Proteome of an Escherichia coli BW25113 uup deletion mutant compared with wild type

Uup is one of four ABC-F proteins in Escherichia coli. These are soluble ATP-binding cassette ATPases without transmembrane domains that bind the ribosome. The study proposes that each helps ribosomes translate particular hard-to-translate nascent peptide sequences. Here the total proteome of a strain lacking uup is compared with its wild-type BW25113 parent.

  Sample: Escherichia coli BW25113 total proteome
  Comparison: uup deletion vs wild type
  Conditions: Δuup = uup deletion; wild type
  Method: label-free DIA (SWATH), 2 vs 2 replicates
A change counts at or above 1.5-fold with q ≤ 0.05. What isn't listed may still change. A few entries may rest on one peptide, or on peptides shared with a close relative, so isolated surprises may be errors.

Of 1518 proteins tested, none was higher and 1 lower in “Δuup” than in “wild type”.

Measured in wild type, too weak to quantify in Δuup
{"Gene": "uup", "Protein id": "P43672", "Name": "ATP-binding protein Uup", "Replicates detected": "2/2"}

Uup itself was not detected in the mutant. No other protein passed the test for change, so any effect of losing Uup alone on steady-state protein abundance under these growth conditions was too small to detect with two replicates per strain.